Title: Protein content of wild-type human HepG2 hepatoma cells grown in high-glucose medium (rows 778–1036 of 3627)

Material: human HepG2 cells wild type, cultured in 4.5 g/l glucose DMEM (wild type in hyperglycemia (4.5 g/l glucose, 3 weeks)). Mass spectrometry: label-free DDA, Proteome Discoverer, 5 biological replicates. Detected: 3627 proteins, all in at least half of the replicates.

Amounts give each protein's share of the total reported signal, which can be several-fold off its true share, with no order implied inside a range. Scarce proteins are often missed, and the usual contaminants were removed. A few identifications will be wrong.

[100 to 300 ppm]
symbol	accession	protein
A1BG	P04217	Alpha-1B-glycoprotein
A1CF	Q9NQ94	APOBEC1 complementation factor
ACSL1	P33121	Long-chain-fatty-acid--CoA ligase 1
ACY1	Q03154	Aminoacylase-1
ADRM1	Q16186	Proteasomal ubiquitin receptor ADRM1
AFDN	P55196	Afadin
AGR2	O95994	Anterior gradient protein 2 homolog
AGXT	P21549	Alanine--glyoxylate aminotransferase
AIMP1	Q12904	Aminoacyl tRNA synthase complex-interacting multifunctional protein 1
AKR1B1	P15121	Aldo-keto reductase family 1 member B1
AKR1C2	P52895	Aldo-keto reductase family 1 member C2
AKR1C3	P42330	Aldo-keto reductase family 1 member C3
ALDH3A2	P51648	Aldehyde dehydrogenase family 3 member A2
ALDOC	P09972	Fructose-bisphosphate aldolase C
ANP32A	P39687	Acidic leucine-rich nuclear phosphoprotein 32 family member A
ANP32B	Q92688	Acidic leucine-rich nuclear phosphoprotein 32 family member B
ARPC4	P59998	Actin-related protein 2/3 complex subunit 4
ASPH	Q12797	Aspartyl/asparaginyl beta-hydroxylase
ATP5F1C	P36542	ATP synthase F(1) complex subunit gamma, mitochondrial
ATP6V1A	P38606	V-type proton ATPase catalytic subunit A
ATXN2L	Q8WWM7	Ataxin-2-like protein
BAX	Q07812	Apoptosis regulator BAX
BCL2L1	Q07817	Bcl-2-like protein 1
CACYBP	Q9HB71	Calcyclin-binding protein
CALD1	Q05682	Caldesmon
CALM3	P0DP25	Calmodulin-3
CCAR1	Q8IX12	Cell division cycle and apoptosis regulator protein 1
CDC37	Q16543	Hsp90 co-chaperone Cdc37
CHD4	Q14839	Chromodomain-helicase-DNA-binding protein 4
CHDH	Q8NE62	Choline dehydrogenase, mitochondrial
CIRBP	Q14011	Cold-inducible RNA-binding protein
CISD2	Q8N5K1	CDGSH iron-sulfur domain-containing protein 2
CKB	P12277	Creatine kinase B-type
CLPX	O76031	ATP-dependent clpX-like chaperone, mitochondrial
CMPK1	P30085	UMP-CMP kinase
CNDP2	Q96KP4	Cytosolic non-specific dipeptidase
COMT	P21964	Catechol O-methyltransferase
COPB1	P53618	Coatomer subunit beta
COPB2	P35606	Coatomer subunit beta'
COX6C	P09669	Cytochrome c oxidase subunit 6C
CPVL	Q9H3G5	Probable serine carboxypeptidase CPVL
CSNK2A1	P68400	Casein kinase II subunit alpha
CSTB	P04080	Cystatin-B
CYP27A1	Q02318	Sterol 26-hydroxylase, mitochondrial
DAZAP1	Q96EP5	DAZ-associated protein 1
DDB1	Q16531	DNA damage-binding protein 1
DDRGK1	Q96HY6	DDRGK domain-containing protein 1
DDX1	Q92499	ATP-dependent RNA helicase DDX1
DDX47	Q9H0S4	Probable ATP-dependent RNA helicase DDX47
DFFA	O00273	DNA fragmentation factor subunit alpha
DHCR7	Q9UBM7	7-dehydrocholesterol reductase
DNAJC8	O75937	DnaJ homolog subfamily C member 8
DPP3	Q9NY33	Dipeptidyl peptidase 3
DPP4	P27487	Dipeptidyl peptidase 4
EBNA1BP2	Q99848	Probable rRNA-processing protein EBP2
EDF1	O60869	Endothelial differentiation-related factor 1
EIF2A	Q9BY44	Eukaryotic translation initiation factor 2A
EIF3B	P55884	Eukaryotic translation initiation factor 3 subunit B
EIF3L	Q9Y262	Eukaryotic translation initiation factor 3 subunit L
EIF4G2	P78344	Eukaryotic translation initiation factor 4 gamma 2
EIF4H	Q15056	Eukaryotic translation initiation factor 4H
EMG1	Q92979	Ribosomal RNA small subunit methyltransferase NEP1
EPPK1	P58107	Epiplakin
ERLIN2	O94905	Erlin-2
ESYT1	Q9BSJ8	Extended synaptotagmin-1
EXOSC4	Q9NPD3	Exosome complex component RRP41
FABP5	Q01469	Fatty acid-binding protein 5
FARSA	Q9Y285	Phenylalanine--tRNA ligase alpha subunit
FAU	P62861	Ubiquitin-like FUBI-ribosomal protein eS30 fusion protein
FIP1L1	Q6UN15	Pre-mRNA 3'-end-processing factor FIP1
FLOT1	O75955	Flotillin-1
FLOT2	Q14254	Flotillin-2
FSCN1	Q16658	Fascin
FTSJ3	Q8IY81	pre-rRNA 2'-O-ribose RNA methyltransferase FTSJ3
GAA	P10253	Lysosomal alpha-glucosidase
GALM	Q96C23	Galactose mutarotase
GLDC	P23378	Glycine dehydrogenase (decarboxylating), mitochondrial
GLOD4	Q9HC38	Glyoxalase domain-containing protein 4
GMDS	O60547	GDP-mannose 4,6 dehydratase
GNA13	Q14344	Guanine nucleotide-binding protein subunit alpha-13
GNPDA1	P46926	Glucosamine-6-phosphate deaminase 1
GNS	P15586	N-acetylglucosamine-6-sulfatase
GOLGA5	Q8TBA6	Golgin subfamily A member 5
GORASP2	Q9H8Y8	Golgi reassembly-stacking protein 2
GPD1	P21695	Glycerol-3-phosphate dehydrogenase [NAD(+)], cytoplasmic
GRPEL1	Q9HAV7	GrpE protein homolog 1, mitochondrial
GRSF1	Q12849	G-rich sequence factor 1
GSTK1	Q9Y2Q3	Glutathione S-transferase kappa 1
H1-0	P07305	Histone H1.0
H2BC21	Q16778	Histone H2B type 2-E
HDAC1	Q13547	Histone deacetylase 1
HEXB	P07686	Beta-hexosaminidase subunit beta
HIBADH	P31937	3-hydroxyisobutyrate dehydrogenase, mitochondrial
HIBCH	Q6NVY1	3-hydroxyisobutyryl-CoA hydrolase, mitochondrial
HIGD1A	Q9Y241	HIG1 domain family member 1A, mitochondrial
HINT2	Q9BX68	Adenosine 5'-monophosphoramidase HINT2
HK2	P52789	Hexokinase-2
HLA-A	P04439	HLA class I histocompatibility antigen, A alpha chain
HMGA2	P52926	High mobility group protein HMGI-C
HMGCL	P35914	Hydroxymethylglutaryl-CoA lyase, mitochondrial
HMOX2	P30519	Heme oxygenase 2
HNRNPAB	Q99729	Heterogeneous nuclear ribonucleoprotein A/B
HNRNPUL2	Q1KMD3	Heterogeneous nuclear ribonucleoprotein U-like protein 2
IGFBP1	P08833	Insulin-like growth factor-binding protein 1
IGSF1	Q8N6C5	Immunoglobulin superfamily member 1
IKBIP	Q70UQ0	Inhibitor of nuclear factor kappa-B kinase-interacting protein
ISOC2	Q96AB3	Isochorismatase domain-containing protein 2
ITGA2	P17301	Integrin alpha-2
KGD4	P82909	Alpha-ketoglutarate dehydrogenase component 4
LAD1	O00515	Ladinin-1
LAMA5	O15230	Laminin subunit alpha-5
LARS1	Q9P2J5	Leucine--tRNA ligase, cytoplasmic
LBR	Q14739	Delta(14)-sterol reductase LBR
LIN7C	Q9NUP9	Protein lin-7 homolog C
LRPAP1	P30533	Alpha-2-macroglobulin receptor-associated protein
LSR	Q86X29	Lipolysis-stimulated lipoprotein receptor
LYPLA2	O95372	Acyl-protein thioesterase 2
MAOB	P27338	Amine oxidase [flavin-containing] B
MAPK1	P28482	Mitogen-activated protein kinase 1
MARCHF5	Q9NX47	E3 ubiquitin-protein ligase MARCHF5
MARCKS	P29966	Myristoylated alanine-rich C-kinase substrate
MAVS	Q7Z434	Mitochondrial antiviral-signaling protein
MCCC1	Q96RQ3	Methylcrotonoyl-CoA carboxylase subunit alpha, mitochondrial
MCM7	P33993	DNA replication licensing factor MCM7
MIA3	Q5JRA6	Transport and Golgi organization protein 1 homolog
MLEC	Q14165	Malectin
MRPL12	P52815	Large ribosomal subunit protein bL12m
MRPL13	Q9BYD1	Large ribosomal subunit protein uL13m
MRPL21	Q7Z2W9	Large ribosomal subunit protein bL21m
MRPL38	Q96DV4	Large ribosomal subunit protein mL38
MRPL39	Q9NYK5	Large ribosomal subunit protein mL39
MRPL4	Q9BYD3	Large ribosomal subunit protein uL4m
MRPL43	Q8N983	Large ribosomal subunit protein mL43
MRPS18B	Q9Y676	Small ribosomal subunit protein mS40
MRPS22	P82650	Small ribosomal subunit protein mS22
MRPS26	Q9BYN8	Small ribosomal subunit protein mS26
MRPS28	Q9Y2Q9	Small ribosomal subunit protein bS1m
MRPS34	P82930	Small ribosomal subunit protein mS34
MRTO4	Q9UKD2	mRNA turnover protein 4 homolog
MT-CO2	P00403	Cytochrome c oxidase subunit 2
MTDH	Q86UE4	Protein LYRIC
MTREX	P42285	Exosome RNA helicase MTR4
MYBBP1A	Q9BQG0	Myb-binding protein 1A
MYO1C	O00159	Unconventional myosin-Ic
NACA	Q13765	Nascent polypeptide-associated complex subunit alpha
NADK2	Q4G0N4	NAD kinase 2, mitochondrial
NAGPA	Q9UK23	N-acetylglucosamine-1-phosphodiester alpha-N-acetylglucosaminidase
NCLN	Q969V3	BOS complex subunit NCLN
NDUFA10	O95299	NADH dehydrogenase [ubiquinone] 1 alpha subcomplex subunit 10, mitochondrial
NDUFA12	Q9UI09	NADH dehydrogenase [ubiquinone] 1 alpha subcomplex subunit 12
NDUFA9	Q16795	NADH dehydrogenase [ubiquinone] 1 alpha subcomplex subunit 9, mitochondrial
NDUFAF2	Q8N183	NADH dehydrogenase [ubiquinone] 1 alpha subcomplex assembly factor 2
NDUFS5	O43920	NADH dehydrogenase [ubiquinone] iron-sulfur protein 5
NDUFS6	O75380	NADH dehydrogenase [ubiquinone] iron-sulfur protein 6, mitochondrial
NDUFS8	O00217	NADH dehydrogenase [ubiquinone] iron-sulfur protein 8, mitochondrial
NDUFV2	P19404	NADH dehydrogenase [ubiquinone] flavoprotein 2, mitochondrial
NECTIN2	Q92692	Nectin-2
NEU1	Q99519	Sialidase-1
NFS1	Q9Y697	Cysteine desulfurase
NOMO2	Q5JPE7	BOS complex subunit NOMO2
NUCB2	P80303	Nucleobindin-2
NUP214	P35658	Nuclear pore complex protein Nup214
NUP98	P52948	Nuclear pore complex protein Nup98-Nup96
PACSIN3	Q9UKS6	Protein kinase C and casein kinase substrate in neurons protein 3
PAK2	Q13177	Serine/threonine-protein kinase PAK 2
PAPSS1	O43252	Bifunctional 3'-phosphoadenosine 5'-phosphosulfate synthase 1
PDF	Q9HBH1	Peptide deformylase, mitochondrial
PDHX	O00330	Pyruvate dehydrogenase protein X component, mitochondrial
PDXDC1	Q6P996	Pyridoxal-dependent decarboxylase domain-containing protein 1
PEG10	Q86TG7	Retrotransposon-derived protein PEG10
PEX14	O75381	Peroxisomal membrane protein PEX14
PFKL	P17858	ATP-dependent 6-phosphofructokinase, liver type
PGM3	O95394	Phosphoacetylglucosamine mutase
PMPCA	Q10713	Mitochondrial-processing peptidase subunit alpha
PNPO	Q9NVS9	Pyridoxine-5'-phosphate oxidase
POLDIP3	Q9BY77	Polymerase delta-interacting protein 3
POLR1C	O15160	DNA-directed RNA polymerases I and III subunit RPAC1
PPA1	Q15181	Inorganic pyrophosphatase
PPM1G	O15355	Protein phosphatase 1G
PQBP1	O60828	Polyglutamine-binding protein 1
PREB	Q9HCU5	Guanine nucleotide-exchange factor SEC12
PRMT5	O14744	Protein arginine N-methyltransferase 5
PRPF40A	O75400	Pre-mRNA-processing factor 40 homolog A
PRPSAP1	Q14558	Phosphoribosyl pyrophosphate synthase-associated protein 1
PSMA4	P25789	Proteasome subunit alpha type-4
PSMA6	P60900	Proteasome subunit alpha type-6
PSMB4	P28070	Proteasome subunit beta type-4
PSMB6	P28072	Proteasome subunit beta type-6
PTGES2	Q9H7Z7	Prostaglandin E synthase 2
PTRH2	Q9Y3E5	Peptidyl-tRNA hydrolase 2, mitochondrial
QDPR	P09417	Dihydropteridine reductase
RAB14	P61106	Ras-related protein Rab-14
RAB1B	Q9H0U4	Ras-related protein Rab-1B
RAB6A	P20340	Ras-related protein Rab-6A
RAP1B	P61224	Ras-related protein Rap-1b
RBM25	P49756	RNA-binding protein 25
RBM4	Q9BWF3	RNA-binding protein 4
RBM8A	Q9Y5S9	RNA-binding protein 8A
RCC2	Q9P258	Protein RCC2
RCN1	Q15293	Reticulocalbin-1
RMI2	Q96E14	RecQ-mediated genome instability protein 2
RPL18A	Q02543	Large ribosomal subunit protein eL20
RPL19	P84098	Large ribosomal subunit protein eL19
RPL29	P47914	Large ribosomal subunit protein eL29
RPL36	Q9Y3U8	Large ribosomal subunit protein eL36
RPRD1B	Q9NQG5	Regulation of nuclear pre-mRNA domain-containing protein 1B
RPS13	P62277	Small ribosomal subunit protein uS15
RPS15	P62841	Small ribosomal subunit protein uS19
RPS24	P62847	Small ribosomal subunit protein eS24
RPS5	P46782	Small ribosomal subunit protein uS7
SARDH	Q9UL12	Sarcosine dehydrogenase, mitochondrial
SCO1	O75880	Protein SCO1 homolog, mitochondrial
SCRIB	Q14160	Protein scribble homolog
SEC22B	O75396	Vesicle-trafficking protein SEC22b
SLC16A1	P53985	Monocarboxylate transporter 1
SLC2A1	P11166	Solute carrier family 2, facilitated glucose transporter member 1
SMARCC1	Q92922	SWI/SNF complex subunit SMARCC1
SMCHD1	A6NHR9	Structural maintenance of chromosomes flexible hinge domain-containing protein 1
SMU1	Q2TAY7	WD40 repeat-containing protein SMU1
SNRNP40	Q96DI7	U5 small nuclear ribonucleoprotein 40 kDa protein
SNRPA1	P09661	U2 small nuclear ribonucleoprotein A'
SNRPD1	P62314	Small nuclear ribonucleoprotein Sm D1
SNW1	Q13573	SNW domain-containing protein 1
SORD	Q00796	Sorbitol dehydrogenase
SQOR	Q9Y6N5	Sulfide:quinone oxidoreductase, mitochondrial
SRC	P12931	Proto-oncogene tyrosine-protein kinase Src
SRP14	P37108	Signal recognition particle 14 kDa protein
SRRM1	Q8IYB3	Serine/arginine repetitive matrix protein 1
SSR4	P51571	Translocon-associated protein subunit delta
STAU1	O95793	Double-stranded RNA-binding protein Staufen homolog 1
SULT2A1	Q06520	Sulfotransferase 2A1
SURF4	O15260	Surfeit locus protein 4
TARDBP	Q13148	TAR DNA-binding protein 43
TCEA1	P23193	Transcription elongation factor A protein 1
TCERG1	O14776	Transcription elongation regulator 1
TGOLN2	O43493	Trans-Golgi network integral membrane protein 2
TIMM50	Q3ZCQ8	Mitochondrial import inner membrane translocase subunit TIM50
TMCO1	Q9UM00	Calcium load-activated calcium channel
TOMM22	Q9NS69	Mitochondrial import receptor subunit TOM22 homolog
TOMM40	O96008	Mitochondrial import receptor subunit TOM40 homolog
TPP1	O14773	Tripeptidyl-peptidase 1
TTLL12	Q14166	Tubulin--tyrosine ligase-like protein 12
TXN	P10599	Thioredoxin
TXNDC17	Q9BRA2	Thioredoxin domain-containing protein 17
UBE2I	P63279	SUMO-conjugating enzyme UBC9
UGP2	Q16851	UTP--glucose-1-phosphate uridylyltransferase
UPF1	Q92900	Regulator of nonsense transcripts 1
UQCRB	P14927	Cytochrome b-c1 complex subunit 7
UQCRFS1	P47985	Cytochrome b-c1 complex subunit Rieske, mitochondrial
UQCRQ	O14949	Cytochrome b-c1 complex subunit 8
USO1	O60763	General vesicular transport factor p115
USP5	P45974	Ubiquitin carboxyl-terminal hydrolase 5
VASP	P50552	Vasodilator-stimulated phosphoprotein
VPS35	Q96QK1	Vacuolar protein sorting-associated protein 35
WARS1	P23381	Tryptophan--tRNA ligase, cytoplasmic
YES1	P07947	Tyrosine-protein kinase Yes
YWHAH	Q04917	14-3-3 protein eta
ZMPSTE24	O75844	CAAX prenyl protease 1 homolog
ZNF326	Q5BKZ1	DBIRD complex subunit ZNF326